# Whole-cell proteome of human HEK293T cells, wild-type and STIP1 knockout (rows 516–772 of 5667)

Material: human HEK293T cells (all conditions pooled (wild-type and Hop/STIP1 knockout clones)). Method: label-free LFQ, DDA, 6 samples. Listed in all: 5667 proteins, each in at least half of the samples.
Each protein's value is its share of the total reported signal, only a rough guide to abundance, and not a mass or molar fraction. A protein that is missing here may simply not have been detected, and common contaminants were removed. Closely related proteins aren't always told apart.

516. Nuclear pore complex protein Nup50 (NUP50) — 0.037%
517. Eukaryotic translation initiation factor 3 subunit I (EIF3I) — 0.037%
518. NADH-cytochrome b5 reductase 3 (CYB5R3) — 0.037%
519. DBIRD complex subunit ZNF326 (ZNF326) — 0.037%
520. Hydroxyacyl-coenzyme A dehydrogenase, mitochondrial (HADH) — 0.037%
521. Barrier-to-autointegration factor (BANF1) — 0.037%
522. Splicing factor 1 (SF1) — 0.037%
523. Protein PRRC2C (PRRC2C) — 0.037%
524. Cytochrome c oxidase subunit 2 (MT-CO2) — 0.037%
525. Large ribosomal subunit protein uL5 (RPL11) — 0.037%
526. Emerin (EMD) — 0.037%
527. Myc-associated zinc finger protein (MAZ) — 0.037%
528. Luc7-like protein (LUC7L2) — 0.037%
529. Alpha-actinin-1 (ACTN1) — 0.036%
530. Septin-2 (SEPTIN2) — 0.036%
531. Heterogeneous nuclear ribonucleoprotein U-like protein 2 (HNRNPUL2) — 0.036%
532. pre-rRNA 2'-O-ribose RNA methyltransferase FTSJ3 (FTSJ3) — 0.036%
533. TAR DNA-binding protein 43 (TARDBP) — 0.036%
534. Calumenin (CALU) — 0.036%
535. Ubiquitin-conjugating enzyme E2 N (UBE2N) — 0.036%
536. Splicing factor 3A subunit 3 (SF3A3) — 0.036%
537. Cell cycle and apoptosis regulator protein 2 (CCAR2) — 0.036%
538. Leukotriene A-4 hydrolase (LTA4H) — 0.036%
539. Enhancer of mRNA-decapping protein 4 (EDC4) — 0.036%
540. SUMO-activating enzyme subunit 2 (UBA2) — 0.036%
541. Programmed cell death protein 5 (PDCD5) — 0.036%
542. Protein RCC2 (RCC2) — 0.035%
543. Cytochrome c oxidase subunit 4 isoform 1, mitochondrial (COX4I1) — 0.035%
544. Structural maintenance of chromosomes protein 2 (SMC2) — 0.035%
545. High mobility group protein B3 (HMGB3) — 0.035%
546. ATPase family AAA domain-containing protein 3A (ATAD3A) — 0.035%
547. Cystatin-B (CSTB) — 0.035%
548. Neutral amino acid transporter B(0) (SLC1A5) — 0.035%
549. Large ribosomal subunit protein eL22 (RPL22) — 0.035%
550. S-formylglutathione hydrolase (ESD) — 0.035%
551. Desmoglein-2 (DSG2) — 0.035%
552. WD repeat-containing protein 43 (WDR43) — 0.035%
553. Small ribosomal subunit protein uS9 (RPS16) — 0.034%
554. Small nuclear ribonucleoprotein Sm D3 (SNRPD3) — 0.034%
555. Small ribosomal subunit protein eS10 (RPS10) — 0.034%
556. La-related protein 1 (LARP1) — 0.034%
557. U2 small nuclear ribonucleoprotein A' (SNRPA1) — 0.034%
558. Exosome complex exonuclease RRP44 (DIS3) — 0.034%
559. Ribose-phosphate pyrophosphokinase 1 (PRPS1) — 0.034%
560. Nucleolar and coiled-body phosphoprotein 1 (NOLC1) — 0.034%
561. PDZ and LIM domain protein 1 (PDLIM1) — 0.034%
562. Eukaryotic translation initiation factor 3 subunit F (EIF3F) — 0.034%
563. Extended synaptotagmin-1 (ESYT1) — 0.034%
564. D-dopachrome decarboxylase (DDT/DDTL) — 0.034%
565. Solute carrier family 25 member 3 (SLC25A3) — 0.034%
566. Small ribosomal subunit protein uS8 (RPS15A) — 0.034%
567. Adenosine 5'-monophosphoramidase HINT1 (HINT1) — 0.034%
568. Dynactin subunit 1 (DCTN1) — 0.033%
569. Stathmin (STMN1) — 0.033%
570. Mitochondrial import inner membrane translocase subunit Tim13 (TIMM13) — 0.033%
571. Reticulocalbin-1 (RCN1) — 0.033%
572. Aspartate--tRNA ligase, mitochondrial (DARS2) — 0.033%
573. 5'-3' exoribonuclease 2 (XRN2) — 0.033%
574. Glutamine amidotransferase-like class 1 domain-containing protein 3, mitochondrial (GATD3) — 0.033%
575. N-alpha-acetyltransferase 15, NatA auxiliary subunit (NAA15) — 0.033%
576. Coatomer subunit gamma-1 (COPG1) — 0.033%
577. Transaldolase (TALDO1) — 0.033%
578. Mitochondrial import receptor subunit TOM40 homolog (TOMM40) — 0.033%
579. Dolichyl-diphosphooligosaccharide--protein glycosyltransferase subunit 2 (RPN2) — 0.033%
580. Catenin delta-1 (CTNND1) — 0.033%
581. Peptidyl-prolyl cis-trans isomerase NIMA-interacting 4 (PIN4) — 0.033%
582. FAS-associated factor 2 (FAF2) — 0.033%
583. Eukaryotic translation initiation factor 3 subunit D (EIF3D) — 0.032%
584. 26S proteasome non-ATPase regulatory subunit 4 (PSMD4) — 0.032%
585. Peptidyl-prolyl cis-trans isomerase F, mitochondrial (PPIF) — 0.032%
586. Mitochondrial import receptor subunit TOM22 homolog (TOMM22) — 0.032%
587. Myotrophin (MTPN) — 0.032%
588. ATP-dependent RNA helicase DDX18 (DDX18) — 0.032%
589. Small ubiquitin-related modifier 2 (SUMO2) — 0.032%
590. Zinc finger RNA-binding protein (ZFR) — 0.031%
591. Cysteine and histidine-rich domain-containing protein 1 (CHORDC1) — 0.031%
592. Ras-related protein Rab-1A (RAB1A) — 0.031%
593. AP-2 complex subunit beta (AP2B1) — 0.031%
594. Proteasome subunit alpha type-1 (PSMA1) — 0.031%
595. Protein SON (SON) — 0.031%
596. Nucleosome assembly protein 1-like 4 (NAP1L4) — 0.031%
597. Electrogenic aspartate/glutamate antiporter SLC25A13, mitochondrial (SLC25A13) — 0.031%
598. WD repeat-containing protein 36 (WDR36) — 0.031%
599. U1 small nuclear ribonucleoprotein A (SNRPA) — 0.031%
600. Nascent polypeptide-associated complex subunit alpha (NACA) — 0.031%
601. Src substrate cortactin (CTTN) — 0.031%
602. Eukaryotic translation initiation factor 4 gamma 2 (EIF4G2) — 0.031%
603. RRP12-like protein (RRP12) — 0.031%
604. Hepatoma-derived growth factor (HDGF) — 0.03%
605. Eukaryotic translation initiation factor 6 (EIF6) — 0.03%
606. Heterogeneous nuclear ribonucleoprotein U-like protein 1 (HNRNPUL1) — 0.03%
607. Phosphoglucomutase-1 (PGM1) — 0.03%
608. Isocitrate dehydrogenase [NAD] subunit alpha, mitochondrial (IDH3A) — 0.03%
609. Acylglycerol kinase, mitochondrial (AGK) — 0.03%
610. Eukaryotic translation initiation factor 3 subunit L (EIF3L) — 0.03%
611. Copine-3 (CPNE3) — 0.03%
612. RNA-binding protein 3 (RBM3) — 0.03%
613. RNA-binding protein EWS (EWSR1) — 0.03%
614. Dynactin subunit 2 (DCTN2) — 0.03%
615. Tryptophan--tRNA ligase, cytoplasmic (WARS1) — 0.03%
616. F-actin-capping protein subunit beta (CAPZB) — 0.03%
617. Pyruvate dehydrogenase E1 component subunit alpha, somatic form, mitochondrial (PDHA1) — 0.03%
618. 26S proteasome regulatory subunit 4 (PSMC1) — 0.03%
619. DNA topoisomerase 2-beta (TOP2B) — 0.03%
620. U3 small nucleolar RNA-associated protein 14 homolog A (UTP14A) — 0.03%
621. 14-3-3 protein eta (YWHAH) — 0.03%
622. UV excision repair protein RAD23 homolog B (RAD23B) — 0.03%
623. Transportin-1 (TNPO1) — 0.03%
624. Caprin-1 (CAPRIN1) — 0.03%
625. Large ribosomal subunit protein eL32 (RPL32) — 0.03%
626. Eukaryotic translation initiation factor 3 subunit G (EIF3G) — 0.03%
627. Nicotinamide phosphoribosyltransferase (NAMPT) — 0.03%
628. Histone H1.10 (H1-10) — 0.029%
629. RNA transcription, translation and transport factor protein (RTRAF) — 0.029%
630. High mobility group protein HMG-I/HMG-Y (HMGA1) — 0.029%
631. Ribonuclease inhibitor (RNH1) — 0.029%
632. 3-ketoacyl-CoA thiolase, mitochondrial (ACAA2) — 0.029%
633. ATP synthase peripheral stalk subunit b, mitochondrial (ATP5PB) — 0.029%
634. Ribosome biogenesis regulatory protein homolog (RRS1) — 0.029%
635. mRNA export factor RAE1 (RAE1) — 0.029%
636. Ras GTPase-activating protein-binding protein 2 (G3BP2) — 0.029%
637. Ubiquilin-1 (UBQLN1) — 0.029%
638. NADH dehydrogenase [ubiquinone] 1 alpha subcomplex subunit 5 (NDUFA5) — 0.029%
639. DnaJ homolog subfamily C member 7 (DNAJC7) — 0.029%
640. Dolichyl-diphosphooligosaccharide--protein glycosyltransferase 48 kDa subunit (DDOST) — 0.029%
641. GTP-binding protein 4 (GTPBP4) — 0.029%
642. Midasin (MDN1) — 0.029%
643. Large ribosomal subunit protein eL21 (RPL21) — 0.029%
644. Replication protein A 32 kDa subunit (RPA2) — 0.029%
645. Nuclear pore complex protein Nup205 (NUP205) — 0.029%
646. Ubiquitin carboxyl-terminal hydrolase isozyme L3 (UCHL3) — 0.029%
647. DAZ-associated protein 1 (DAZAP1) — 0.029%
648. Cytochrome c oxidase subunit 5B, mitochondrial (COX5B) — 0.029%
649. Scaffold attachment factor B1 (SAFB) — 0.028%
650. ADP/ATP translocase 3 (SLC25A6) — 0.028%
651. Protein ERGIC-53 (LMAN1) — 0.028%
652. Coatomer subunit beta' (COPB2) — 0.028%
653. Transferrin receptor protein 1 (TFRC) — 0.028%
654. Exosome RNA helicase MTR4 (MTREX) — 0.028%
655. Nuclear cap-binding protein subunit 1 (NCBP1) — 0.028%
656. CCAAT/enhancer-binding protein zeta (CEBPZ) — 0.028%
657. PAT complex subunit CCDC47 (CCDC47) — 0.028%
658. Actin-like protein 6A (ACTL6A) — 0.028%
659. Dihydrolipoyllysine-residue acetyltransferase component of pyruvate dehydrogenase complex, mitochondrial (DLAT) — 0.028%
660. Catenin beta-1 (CTNNB1) — 0.028%
661. Succinate dehydrogenase [ubiquinone] iron-sulfur subunit, mitochondrial (SDHB) — 0.028%
662. Thyroid hormone receptor-associated protein 3 (THRAP3) — 0.028%
663. Serine/arginine-rich splicing factor 2 (SRSF2) — 0.028%
664. Ubiquitin-conjugating enzyme E2 D3 (UBE2D3) — 0.028%
665. Translationally-controlled tumor protein (TPT1) — 0.028%
666. Probable ATP-dependent RNA helicase DDX6 (DDX6) — 0.028%
667. Pinin (PNN) — 0.028%
668. Fatty acid-binding protein 5 (FABP5) — 0.028%
669. Transducin beta-like protein 3 (TBL3) — 0.027%
670. Phenylalanine--tRNA ligase beta subunit (FARSB) — 0.027%
671. 26S proteasome regulatory subunit 7 (PSMC2) — 0.027%
672. Adenine phosphoribosyltransferase (APRT) — 0.027%
673. Oxygen-dependent coproporphyrinogen-III oxidase, mitochondrial (CPOX) — 0.027%
674. Sister chromatid cohesion protein PDS5 homolog A (PDS5A) — 0.027%
675. Cold shock domain-containing protein E1 (CSDE1) — 0.027%
676. Probable rRNA-processing protein EBP2 (EBNA1BP2) — 0.027%
677. Cytochrome c1, heme protein, mitochondrial (CYC1) — 0.027%
678. Large ribosomal subunit protein uL13 (RPL13A) — 0.027%
679. Insulin-like growth factor 2 mRNA-binding protein 3 (IGF2BP3) — 0.027%
680. Eukaryotic translation initiation factor 1b (EIF1B) — 0.027%
681. Protein phosphatase 1G (PPM1G) — 0.027%
682. Nuclear pore complex protein Nup155 (NUP155) — 0.027%
683. Ras-related protein Rap-1A (RAP1A) — 0.027%
684. Alpha-centractin (ACTR1A) — 0.027%
685. Pyrroline-5-carboxylate reductase 1, mitochondrial (PYCR1) — 0.027%
686. RNA-binding protein 34 (RBM34) — 0.027%
687. U2 snRNP-associated SURP motif-containing protein (U2SURP) — 0.027%
688. Coatomer subunit delta (ARCN1) — 0.027%
689. Nuclear pore complex protein Nup214 (NUP214) — 0.027%
690. DnaJ homolog subfamily C member 14 (H0YHG0) — 0.027%
691. cAMP-dependent protein kinase type II-alpha regulatory subunit (PRKAR2A) — 0.027%
692. Leucine-rich repeat-containing protein 47 (LRRC47) — 0.026%
693. NADH dehydrogenase [ubiquinone] 1 alpha subcomplex subunit 8 (NDUFA8) — 0.026%
694. Dynamin-1-like protein (DNM1L) — 0.026%
695. Pre-mRNA-splicing factor SPF27 (BCAS2) — 0.026%
696. Aminoacyl tRNA synthase complex-interacting multifunctional protein 2 (AIMP2) — 0.026%
697. Endoplasmic reticulum resident protein 44 (ERP44) — 0.026%
698. BOS complex subunit NOMO1 (NOMO1) — 0.026%
699. Cleavage and polyadenylation specificity factor subunit 6 (CPSF6) — 0.026%
700. Sterol carrier protein 2 (SCP2) — 0.026%
701. DNA (cytosine-5)-methyltransferase 1 (DNMT1) — 0.026%
702. Eukaryotic translation initiation factor 4B (EIF4B) — 0.026%
703. U5 small nuclear ribonucleoprotein 40 kDa protein (SNRNP40) — 0.026%
704. RNA-binding protein 25 (RBM25) — 0.026%
705. BolA-like protein 2 (BOLA2) — 0.026%
706. Condensin complex subunit 1 (NCAPD2) — 0.026%
707. SRA stem-loop-interacting RNA-binding protein, mitochondrial (SLIRP) — 0.026%
708. Mitochondrial import inner membrane translocase subunit TIM44 (TIMM44) — 0.026%
709. Desmoplakin (DSP) — 0.026%
710. NADH dehydrogenase [ubiquinone] flavoprotein 1, mitochondrial (NDUFV1) — 0.026%
711. Proteasome subunit beta type-1 (PSMB1) — 0.026%
712. MKI67 FHA domain-interacting nucleolar phosphoprotein (NIFK) — 0.026%
713. Cytochrome c (CYCS) — 0.026%
714. Glutaredoxin-3 (GLRX3) — 0.025%
715. 14-3-3 protein gamma (YWHAG) — 0.025%
716. Mesencephalic astrocyte-derived neurotrophic factor (MANF) — 0.025%
717. Ubiquitin carboxyl-terminal hydrolase 5 (USP5) — 0.025%
718. Protein scribble homolog (SCRIB) — 0.025%
719. Pescadillo homolog (PES1) — 0.025%
720. Transcription elongation regulator 1 (TCERG1) — 0.025%
721. Vesicle-associated membrane protein-associated protein A (VAPA) — 0.025%
722. Non-histone chromosomal protein HMG-17 (HMGN2) — 0.025%
723. S-adenosylmethionine synthase isoform type-2 (MAT2A) — 0.025%
724. Cleavage stimulation factor subunit 2 (CSTF2) — 0.025%
725. CTP synthase 1 (CTPS1) — 0.025%
726. Acyl-CoA-binding protein (DBI) — 0.025%
727. Ras-related C3 botulinum toxin substrate 1 (RAC1) — 0.025%
728. Eukaryotic translation initiation factor 2 subunit 1 (EIF2S1) — 0.025%
729. Replication protein A 70 kDa DNA-binding subunit (RPA1) — 0.025%
730. Small ribosomal subunit protein mS22 (MRPS22) — 0.025%
731. DnaJ homolog subfamily C member 8 (DNAJC8) — 0.025%
732. Eukaryotic translation initiation factor 3 subunit E (EIF3E) — 0.025%
733. 26S proteasome non-ATPase regulatory subunit 10 (PSMD10) — 0.025%
734. NAD-dependent malic enzyme, mitochondrial (ME2) — 0.024%
735. Putative heat shock protein HSP 90-beta 2 (HSP90AB2P) — 0.024%
736. Delta(14)-sterol reductase LBR (LBR) — 0.024%
737. Paraspeckle component 1 (PSPC1) — 0.024%
738. Heme oxygenase 2 (HMOX2) — 0.024%
739. Cytochrome b5 type B (CYB5B) — 0.024%
740. General vesicular transport factor p115 (USO1) — 0.024%
741. 26S proteasome non-ATPase regulatory subunit 3 (PSMD3) — 0.024%
742. Transcription factor A, mitochondrial (TFAM) — 0.024%
743. Afadin (AFDN) — 0.024%
744. Elongation factor Ts, mitochondrial (TSFM) — 0.024%
745. Prosaposin (PSAP) — 0.024%
746. Prothymosin alpha (PTMA) — 0.024%
747. Eukaryotic translation initiation factor 5 (EIF5) — 0.024%
748. Band 4.1-like protein 3 (EPB41L3) — 0.024%
749. Glutaminase kidney isoform, mitochondrial (GLS) — 0.024%
750. Peptidyl-prolyl cis-trans isomerase FKBP10 (FKBP10) — 0.024%
751. ATP synthase peripheral stalk subunit F6, mitochondrial (ATP5PF) — 0.024%
752. Signal recognition particle 14 kDa protein (SRP14) — 0.024%
753. Septin-7 (SEPTIN7) — 0.024%
754. 3-mercaptopyruvate sulfurtransferase (MPST) — 0.024%
755. Mitochondrial carrier homolog 2 (MTCH2) — 0.023%
756. Purine nucleoside phosphorylase (PNP) — 0.023%
757. Enoyl-CoA delta isomerase 2 (ECI2) — 0.023%
758. ATP-dependent RNA helicase DDX24 (DDX24) — 0.023%
759. Mitochondrial-processing peptidase subunit alpha (PMPCA) — 0.023%
760. SNW domain-containing protein 1 (SNW1) — 0.023%
761. Small ribosomal subunit protein uS12 (RPS23) — 0.023%
762. 26S proteasome non-ATPase regulatory subunit 6 (PSMD6) — 0.023%
763. Isocitrate dehydrogenase [NADP], mitochondrial (IDH2) — 0.023%
764. Radixin (RDX) — 0.023%
765. Nuclear pore complex protein Nup133 (NUP133) — 0.023%
766. Large ribosomal subunit protein eL30 (RPL30) — 0.023%
767. DNA repair protein RAD50 (RAD50) — 0.023%
768. Ribosome biogenesis protein BOP1 (BOP1) — 0.023%
769. N-acetylneuraminate-9-phosphate synthase (NANS) — 0.023%
770. MICOS complex subunit MIC19 (CHCHD3) — 0.023%
771. 26S proteasome regulatory subunit 8 (PSMC5) — 0.023%
772. Calcium homeostasis endoplasmic reticulum protein (CHERP) — 0.023%